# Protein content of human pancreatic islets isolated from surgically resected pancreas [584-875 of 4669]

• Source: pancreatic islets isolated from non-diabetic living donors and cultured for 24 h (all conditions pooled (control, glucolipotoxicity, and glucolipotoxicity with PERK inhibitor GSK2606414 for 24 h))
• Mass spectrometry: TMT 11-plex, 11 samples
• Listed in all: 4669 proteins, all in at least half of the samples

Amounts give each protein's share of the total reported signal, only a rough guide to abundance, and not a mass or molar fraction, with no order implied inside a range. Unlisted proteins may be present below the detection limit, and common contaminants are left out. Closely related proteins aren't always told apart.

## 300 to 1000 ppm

| gene name | accession | protein |
| --- | --- | --- |
| A0A3B3ISG8 | A0A3B3ISG8 | Ricin B lectin domain-containing protein |
| A0A590UK80 | A0A590UK80 | RRM domain-containing protein |
| ABCE1 | P61221 | ATP-binding cassette sub-family E member 1 |
| ACAD9 | Q9H845 | Complex I assembly factor ACAD9, mitochondrial |
| ACIN1 | Q9UKV3 | Apoptotic chromatin condensation inducer in the nucleus |
| ACSS1 | Q9NUB1 | Acetyl-coenzyme A synthetase 2-like, mitochondrial |
| AGRN | O00468 | Agrin |
| AK1 | Q5T9B7 | Adenylate kinase isoenzyme 1 |
| AK3 | Q9UIJ7 | GTP:AMP phosphotransferase AK3, mitochondrial |
| AKR1C3 | A0A0A0MSS8 | Aldo-keto reductase family 1 member C3 |
| AKR7A3 | O95154 | Aldo-keto reductase family 7 member A3 |
| AP2M1 | E9PFW3 | AP-2 complex subunit mu |
| APEX1 | P27695 | DNA repair nuclease/redox regulator APEX1 |
| APMAP | Q9HDC9 | Adipocyte plasma membrane-associated protein |
| ARPC1B | O15143 | Actin-related protein 2/3 complex subunit 1B |
| ARPC2 | O15144 | Actin-related protein 2/3 complex subunit 2 |
| ARPC5 | O15511 | Actin-related protein 2/3 complex subunit 5 |
| ATP1B1 | P05026 | Sodium/potassium-transporting ATPase subunit beta-1 |
| ATP5PD | O75947 | ATP synthase peripheral stalk subunit d, mitochondrial |
| ATP6V1A | P38606 | V-type proton ATPase catalytic subunit A |
| CA2 | P00918 | Carbonic anhydrase 2 |
| CAST | A0A6Q8PH20 | Calpastatin |
| CBR1 | P16152 | Carbonyl reductase [NADPH] 1 |
| CD63 | P08962 | CD63 antigen |
| CDC42 | P60953 | Cell division control protein 42 homolog |
| CHID1 | Q9BWS9 | Chitinase domain-containing protein 1 |
| CLIC1 | O00299 | Chloride intracellular channel protein 1 |
| CLIP1 | P30622 | CAP-Gly domain-containing linker protein 1 |
| COX5A | H3BNX8 | Cytochrome c oxidase subunit 5A, mitochondrial |
| COX5B | P10606 | Cytochrome c oxidase subunit 5B, mitochondrial |
| CPD | O75976 | Carboxypeptidase D |
| CSE1L | P55060 | Exportin-2 |
| CTBP1 | Q13363 | C-terminal-binding protein 1 |
| CTTN | Q14247 | Src substrate cortactin |
| CYB5R3 | A0A8J8YWN6 | cytochrome-b5 reductase |
| DCTN1 | Q14203 | Dynactin subunit 1 |
| DDAH1 | O94760 | N(G),N(G)-dimethylarginine dimethylaminohydrolase 1 |
| DDT | J3KQ18 | D-dopachrome decarboxylase |
| DDX39B | Q13838 | Spliceosome RNA helicase DDX39B |
| DLAT | P10515 | Dihydrolipoyllysine-residue acetyltransferase component of pyruvate dehydrogenase complex, mitochondrial |
| DPYSL2 | A0A1C7CYX9 | Dihydropyrimidinase like 2 |
| DST | A0A7P0T890 | Dystonin |
| EFTUD2 | Q15029 | 116 kDa U5 small nuclear ribonucleoprotein component |
| EIF3B | P55884 | Eukaryotic translation initiation factor 3 subunit B |
| EIF3H | B3KS98 | Eukaryotic translation initiation factor 3 subunit H |
| EIF4A2 | Q14240 | Eukaryotic initiation factor 4A-II |
| EIF5B | A0A087WUT6 | Eukaryotic translation initiation factor 5B |
| ELAPOR1 | Q6UXG2 | Endosome/lysosome-associated apoptosis and autophagy regulator 1 |
| EPB41L2 | O43491 | Band 4.1-like protein 2 |
| ERP27 | Q96DN0 | Endoplasmic reticulum resident protein 27 |
| ESD | P10768 | S-formylglutathione hydrolase |
| ETFDH | Q16134 | Electron transfer flavoprotein-ubiquinone oxidoreductase, mitochondrial |
| F5H5P2 | F5H5P2 | 2-oxoisovalerate dehydrogenase subunit alpha |
| FARSA | K7ER00 | Phenylalanine--tRNA ligase alpha subunit |
| FKBP11 | Q9NYL4 | Peptidyl-prolyl cis-trans isomerase FKBP11 |
| FKBP2 | A0A494C1N0 | peptidylprolyl isomerase |
| FTH1 | P02794 | Ferritin heavy chain |
| GART | P22102 | Trifunctional purine biosynthetic protein adenosine-3 |
| GFM1 | Q96RP9 | Elongation factor G, mitochondrial |
| GLOD4 | Q9HC38 | Glyoxalase domain-containing protein 4 |
| GNAS | A0A7I2V5R6 | GNAS complex locus |
| GNB2 | P62879 | Guanine nucleotide-binding protein G(I)/G(S)/G(T) subunit beta-2 |
| GSPT1 | P15170 | Eukaryotic peptide chain release factor GTP-binding subunit ERF3A |
| H1-10 | Q92522 | Histone H1.10 |
| H3BNC9 | H3BNC9 | 40S ribosomal protein S17 |
| HADH | E9PF18 | Hydroxyacyl-CoA dehydrogenase |
| HCFC1 | P51610 | Host cell factor 1 |
| HEBP1 | Q9NRV9 | Heme-binding protein 1 |
| HINT1 | P49773 | Adenosine 5'-monophosphoramidase HINT1 |
| HIP1R | O75146 | Huntingtin-interacting protein 1-related protein |
| HK1 | P19367 | Hexokinase-1 |
| HM13 | Q8TCT9 | Signal peptide peptidase |
| HNRNPD | H0YA96 | Heterogeneous nuclear ribonucleoprotein D |
| HNRNPDL | O14979 | Heterogeneous nuclear ribonucleoprotein D-like |
| HSDL2 | Q6YN16 | Hydroxysteroid dehydrogenase-like protein 2 |
| ITGA2 | P17301 | Integrin alpha-2 |
| ITGAV | P06756 | Integrin alpha-V |
| KPNB1 | Q14974 | Importin subunit beta-1 |
| LAMB3 | Q13751 | Laminin subunit beta-3 |
| LAP3 | P28838 | Cytosol aminopeptidase |
| LASP1 | Q14847 | LIM and SH3 domain protein 1 |
| LIMA1 | Q9UHB6 | LIM domain and actin-binding protein 1 |
| LRRC47 | Q8N1G4 | Leucine-rich repeat-containing protein 47 |
| MAN1A1 | P33908 | Mannosyl-oligosaccharide 1,2-alpha-mannosidase IA |
| MAPK1 | P28482 | Mitogen-activated protein kinase 1 |
| MIA3 | Q5JRA6 | Transport and Golgi organization protein 1 homolog |
| MPST | P25325 | 3-mercaptopyruvate sulfurtransferase |
| MT-CO2 | P00403 | Cytochrome c oxidase subunit 2 |
| MYO18A | Q92614 | Unconventional myosin-XVIIIa |
| MYO5B | Q9ULV0 | Unconventional myosin-Vb |
| MYO6 | A0A1Y0BRN3 | Unconventional myosin-VI |
| NAA15 | Q9BXJ9 | N-alpha-acetyltransferase 15, NatA auxiliary subunit |
| NADK2 | Q4G0N4 | NAD kinase 2, mitochondrial |
| NDUFS2 | O75306 | NADH dehydrogenase [ubiquinone] iron-sulfur protein 2, mitochondrial |
| NIT2 | Q9NQR4 | Omega-amidase NIT2 |
| NUCB2 | P80303 | Nucleobindin-2 |
| PAICS | P22234 | Bifunctional phosphoribosylaminoimidazole carboxylase/phosphoribosylaminoimidazole succinocarboxamide synthetase |
| PGAM1 | P18669 | Phosphoglycerate mutase 1 |
| PGRMC2 | O15173 | Membrane-associated progesterone receptor component 2 |
| PHPT1 | Q9NRX4 | 14 kDa phosphohistidine phosphatase |
| PLIN3 | O60664 | Perilipin-3 |
| PNLIPRP1 | E9PRT6 | Triacylglycerol lipase |
| PPA2 | Q9H2U2 | Inorganic pyrophosphatase 2, mitochondrial |
| PPIF | P30405 | Peptidyl-prolyl cis-trans isomerase F, mitochondrial |
| PREP | P48147 | Prolyl endopeptidase |
| PRPF6 | O94906 | Pre-mRNA-processing factor 6 |
| PSMA5 | P28066 | Proteasome subunit alpha type-5 |
| PSMC1 | P62191 | 26S proteasome regulatory subunit 4 |
| PSMD1 | Q99460 | 26S proteasome non-ATPase regulatory subunit 1 |
| PSME1 | Q06323 | Proteasome activator complex subunit 1 |
| PTGFRN | Q9P2B2 | Prostaglandin F2 receptor negative regulator |
| PUF60 | Q9UHX1 | Poly(U)-binding-splicing factor PUF60 |
| RAC1 | P63000 | Ras-related C3 botulinum toxin substrate 1 |
| RALY | Q9UKM9 | RNA-binding protein Raly |
| RDX | A0A2R8Y5S7 | Radixin |
| REG1B | P48304 | Lithostathine-1-beta |
| RNPEP | Q9H4A4 | Aminopeptidase B |
| RO60 | P10155 | RNA-binding protein RO60 |
| RPL14 | P50914 | Large ribosomal subunit protein eL14 |
| RPL37 | P61927 | Large ribosomal subunit protein eL37 |
| RPL9 | P32969 | Large ribosomal subunit protein uL6 |
| RPS20 | P60866 | Small ribosomal subunit protein uS10 |
| RPS25 | P62851 | Small ribosomal subunit protein eS25 |
| RPS7 | P62081 | Small ribosomal subunit protein eS7 |
| RTN4 | Q9NQC3 | Reticulon-4 |
| S100A11 | P31949 | Protein S100-A11 |
| SACM1L | A0A5F9ZHN7 | SAC1 like phosphatidylinositide phosphatase |
| SEC23IP | Q9Y6Y8 | SEC23-interacting protein |
| SEPTIN2 | Q15019 | Septin-2 |
| SEPTIN7 | E7EPK1 | Septin |
| SERPINA3 | P01011 | Alpha-1-antichymotrypsin |
| SLC25A1 | P53007 | Tricarboxylate transport protein, mitochondrial |
| SLC25A11 | Q02978 | Mitochondrial 2-oxoglutarate/malate carrier protein |
| SLC25A20 | O43772 | Mitochondrial carnitine/acylcarnitine carrier protein |
| SNRPA | P09012 | U1 small nuclear ribonucleoprotein A |
| SPR | P35270 | Sepiapterin reductase |
| SRI | P30626 | Sorcin |
| SRP54 | P61011 | Signal recognition particle subunit SRP54 |
| SRSF2 | Q01130 | Serine/arginine-rich splicing factor 2 |
| SRSF3 | P84103 | Serine/arginine-rich splicing factor 3 |
| ST13 | P50502 | Hsc70-interacting protein |
| STT3B | Q8TCJ2 | Dolichyl-diphosphooligosaccharide--protein glycosyltransferase subunit STT3B |
| SYCN | Q0VAF6 | Syncollin |
| TFAM | Q00059 | Transcription factor A, mitochondrial |
| TFG | A0A6Q8PFY7 | Trafficking from ER to golgi regulator |
| TLN2 | Q9Y4G6 | Talin-2 |
| TMED10 | P49755 | Transmembrane emp24 domain-containing protein 10 |
| TMED2 | Q15363 | Transmembrane emp24 domain-containing protein 2 |
| TMED9 | Q9BVK6 | Transmembrane emp24 domain-containing protein 9 |
| TMEM43 | Q9BTV4 | Transmembrane protein 43 |
| TOP1 | P11387 | DNA topoisomerase 1 |
| TPM4 | P67936 | Tropomyosin alpha-4 chain |
| TRIP11 | Q15643 | Thyroid receptor-interacting protein 11 |
| TST | Q16762 | Thiosulfate sulfurtransferase |
| TXNDC17 | Q9BRA2 | Thioredoxin domain-containing protein 17 |
| UAP1 | Q16222 | UDP-N-acetylhexosamine pyrophosphorylase |
| UNC45A | A0A1W2PNX8 | Unc-45 myosin chaperone A |
| UQCRFS1 | P47985 | Cytochrome b-c1 complex subunit Rieske, mitochondrial |
| USP5 | P45974 | Ubiquitin carboxyl-terminal hydrolase 5 |
| USP9X | Q93008 | Ubiquitin carboxyl-terminal hydrolase 9X |
| VPS29 | F8VXU5 | Vacuolar protein sorting-associated protein 29 |
| VPS35 | Q96QK1 | Vacuolar protein sorting-associated protein 35 |
| YES1 | J3QRU1 | Tyrosine-protein kinase |

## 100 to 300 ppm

| gene | accession | protein name |
| --- | --- | --- |
| ABHD14B | Q96IU4 | Putative protein-lysine deacylase ABHD14B |
| ACADS | P16219 | Short-chain specific acyl-CoA dehydrogenase, mitochondrial |
| ACOT2 | P49753 | Acyl-coenzyme A thioesterase 2, mitochondrial |
| ALAD | P13716 | Delta-aminolevulinic acid dehydratase |
| ALDH5A1 | P51649 | Succinate-semialdehyde dehydrogenase, mitochondrial |
| ANK3 | H0Y9E9 | Ankyrin 3 |
| ARF4 | P18085 | ADP-ribosylation factor 4 |
| ARFGEF1 | Q9Y6D6 | Brefeldin A-inhibited guanine nucleotide-exchange protein 1 |
| ARGLU1 | Q9NWB6 | Arginine and glutamate-rich protein 1 |
| ARHGAP1 | Q07960 | Rho GTPase-activating protein 1 |
| ARPC4-TTLL3 | F8WCF6 | Actin-related protein 2/3 complex subunit 4 |
| ATL3 | Q6DD88 | Atlastin-3 |
| ATP2B4 | P23634 | Plasma membrane calcium-transporting ATPase 4 |
| ATP5PB | P24539 | ATP synthase peripheral stalk subunit b, mitochondrial |
| C11orf54 | Q9H0W9 | Ester hydrolase C11orf54 |
| CARS1 | P49589 | Cysteine--tRNA ligase, cytoplasmic |
| CBS | P35520 | Cystathionine beta-synthase |
| CCAR2 | Q8N163 | Cell cycle and apoptosis regulator protein 2 |
| CDK5RAP3 | Q96JB5 | CDK5 regulatory subunit-associated protein 3 |
| CHCHD3 | C9JRZ6 | Coiled-coil-helix-coiled-coil-helix domain containing 3 |
| CLTB | P09497 | Clathrin light chain B |
| CMAS | Q8NFW8 | N-acylneuraminate cytidylyltransferase |
| COPS4 | Q9BT78 | COP9 signalosome complex subunit 4 |
| CORO1B | Q9BR76 | Coronin-1B |
| COX6B1 | P14854 | Cytochrome c oxidase subunit 6B1 |
| CTRL | P40313 | Chymotrypsin-like protease CTRL-1 |
| CUL4B | A0A7P0T954 | Cullin 4B |
| CYB5R1 | Q9UHQ9 | NADH-cytochrome b5 reductase 1 |
| DDAH2 | O95865 | Putative hydrolase DDAH2 |
| DDX21 | A0A8I5KNN2 | RNA helicase |
| DDX46 | A0A0C4DG89 | RNA helicase |
| DEK | A0A494C028 | DEK proto-oncogene |
| DHRS7 | Q9Y394 | Dehydrogenase/reductase SDR family member 7 |
| DSG2 | Q14126 | Desmoglein-2 |
| EIF3E | A0A7I2V3S3 | Eukaryotic translation initiation factor 3 subunit E |
| EIF4A3 | P38919 | Eukaryotic initiation factor 4A-III |
| EIF5 | P55010 | Eukaryotic translation initiation factor 5 |
| EMC1 | H7C5A2 | ER membrane protein complex subunit 1 |
| EPHX2 | P34913 | Bifunctional epoxide hydrolase 2 |
| ETFA | H0YLU7 | Electron transfer flavoprotein subunit alpha |
| FAHD2A | Q96GK7 | Oxaloacetate tautomerase FAHD2A, mitochondrial |
| FAM120A | Q9NZB2 | Constitutive coactivator of PPAR-gamma-like protein 1 |
| FAM3C | Q92520 | Protein FAM3C |
| FBL | P22087 | rRNA 2'-O-methyltransferase fibrillarin |
| FKBP3 | Q00688 | Peptidyl-prolyl cis-trans isomerase FKBP3 |
| FLOT1 | O75955 | Flotillin-1 |
| FUS | H3BPE7 | FUS RNA binding protein |
| GAA | P10253 | Lysosomal alpha-glucosidase |
| GALNT2 | Q10471 | Polypeptide N-acetylgalactosaminyltransferase 2 |
| GPD1L | Q8N335 | Glycerol-3-phosphate dehydrogenase 1-like protein |
| GSTM3 | P21266 | Glutathione S-transferase Mu 3 |
| GSTT1 | P30711 | Glutathione S-transferase theta-1 |
| HEXB | P07686 | Beta-hexosaminidase subunit beta |
| HMGN1 | P05114 | Non-histone chromosomal protein HMG-14 |
| HNRNPF | P52597 | Heterogeneous nuclear ribonucleoprotein F |
| HSD17B4 | P51659 | Peroxisomal multifunctional enzyme type 2 |
| IMPDH2 | H0Y4R1 | Inosine-5'-monophosphate dehydrogenase |
| LAMC2 | Q13753 | Laminin subunit gamma-2 |
| MACROH2A1 | O75367 | Core histone macro-H2A.1 |
| MANF | P55145 | Mesencephalic astrocyte-derived neurotrophic factor |
| MESD | Q14696 | LRP chaperone MESD |
| MMUT | P22033 | Methylmalonyl-CoA mutase, mitochondrial |
| MTARC2 | Q969Z3 | Mitochondrial amidoxime reducing component 2 |
| MTCH2 | Q9Y6C9 | Mitochondrial carrier homolog 2 |
| MTDH | Q86UE4 | Protein LYRIC |
| NCKAP1 | Q9Y2A7 | Nck-associated protein 1 |
| NDUFS3 | O75489 | NADH dehydrogenase [ubiquinone] iron-sulfur protein 3, mitochondrial |
| NDUFS7 | F5GXJ1 | NADH dehydrogenase [ubiquinone] iron-sulfur protein 7, mitochondrial |
| NDUFV1 | P49821 | NADH dehydrogenase [ubiquinone] flavoprotein 1, mitochondrial |
| NIPSNAP1 | Q9BPW8 | Protein NipSnap homolog 1 |
| NIPSNAP2 | O75323 | Protein NipSnap homolog 2 |
| NIT1 | Q86X76 | Deaminated glutathione amidase |
| NUDC | Q9Y266 | Nuclear migration protein nudC |
| NUP93 | H3BVG0 | Nuclear pore complex protein Nup93 |
| PCBP2 | Q15366 | Poly(rC)-binding protein 2 |
| PCCB | E7EX59 | Propionyl-CoA carboxylase subunit beta |
| PCMT1 | P22061 | Protein-L-isoaspartate(D-aspartate) O-methyltransferase |
| PDHB | P11177 | Pyruvate dehydrogenase E1 component subunit beta, mitochondrial |
| PDIA5 | Q14554 | Protein disulfide-isomerase A5 |
| PEDS1-UBE2V1 | I3L0A0 | HCG2044781 |
| PKP2 | Q99959 | Plakophilin-2 |
| PMM2 | O15305 | Phosphomannomutase 2 |
| POLR2B | P30876 | DNA-directed RNA polymerase II subunit RPB2 |
| POR | H0Y4R2 | NADPH--hemoprotein reductase |
| PSMB1 | P20618 | Proteasome subunit beta type-1 |
| PSMB5 | P28074 | Proteasome subunit beta type-5 |
| PSMB6 | P28072 | Proteasome subunit beta type-6 |
| PSMB7 | Q99436 | Proteasome subunit beta type-7 |
| PSMC4 | P43686 | 26S proteasome regulatory subunit 6B |
| PSMC6 | A0A087X2I1 | Proteasome 26S subunit, ATPase 6 |
| PSMD5 | Q16401 | 26S proteasome non-ATPase regulatory subunit 5 |
| PSMD8 | A0A8V8TQ44 | 26S proteasome non-ATPase regulatory subunit 8 |
| PSME2 | A0A087X1Z3 | Proteasome activator subunit 2 |
| PTBP1 | A0A0U1RRM4 | Polypyrimidine tract-binding protein 1 |
| PTPN11 | A0A8I5KW48 | Protein tyrosine phosphatase non-receptor type 11 |
| RAB10 | P61026 | Ras-related protein Rab-10 |
| RAB14 | P61106 | Ras-related protein Rab-14 |
| RAB2A | P61019 | Ras-related protein Rab-2A |
| RAB7A | P51149 | Ras-related protein Rab-7a |
| RAD23B | P54727 | UV excision repair protein RAD23 homolog B |
| RAN | J3KQE5 | GTP-binding nuclear protein Ran |
| RPL18 | G3V203 | Ribosomal protein L18 |
| RPL19 | A0A7I2YQG2 | Ribosomal protein L19 |
| RPL22 | P35268 | Large ribosomal subunit protein eL22 |
| RPL29 | A0A3B3ITT5 | 60S ribosomal protein L29 |
| RPL36AL | Q969Q0 | Ribosomal protein eL42-like |
| RPS24 | A0A2R8YD14 | 40S ribosomal protein S24 |
| RPS27L | H0YMV8 | 40S ribosomal protein S27 |
| RSL1D1 | O76021 | Ribosomal L1 domain-containing protein 1 |
| RUVBL2 | Q9Y230 | RuvB-like 2 |
| SAMHD1 | Q9Y3Z3 | Deoxynucleoside triphosphate triphosphohydrolase SAMHD1 |
| SBDS | Q9Y3A5 | Ribosome maturation protein SBDS |
| SEC11A | P67812 | Signal peptidase complex catalytic subunit SEC11A |
| SEC24D | O94855 | Protein transport protein Sec24D |
| SEC63 | Q9UGP8 | Translocation protein SEC63 homolog |
| SKIC3 | A0A8V8TMA8 | Tetratricopeptide repeat domain 37 |
| SLC25A13 | Q9UJS0 | Electrogenic aspartate/glutamate antiporter SLC25A13, mitochondrial |
| SNRPD2 | P62316 | Small nuclear ribonucleoprotein Sm D2 |
| SNTB1 | Q13884 | Beta-1-syntrophin |
| SNU13 | A0A3B3IUA2 | Ribonucloprotein |
| SQOR | Q9Y6N5 | Sulfide:quinone oxidoreductase, mitochondrial |
| SUB1 | P53999 | Activated RNA polymerase II transcriptional coactivator p15 |
| SUPT16H | Q9Y5B9 | FACT complex subunit SPT16 |
| TACSTD2 | P09758 | Tumor-associated calcium signal transducer 2 |
| TM9SF4 | Q92544 | Transmembrane 9 superfamily member 4 |
| TOP2B | Q02880 | DNA topoisomerase 2-beta |
| WARS1 | P23381 | Tryptophan--tRNA ligase, cytoplasmic |
| XPO1 | O14980 | Exportin-1 |
| ZMPSTE24 | O75844 | CAAX prenyl protease 1 homolog |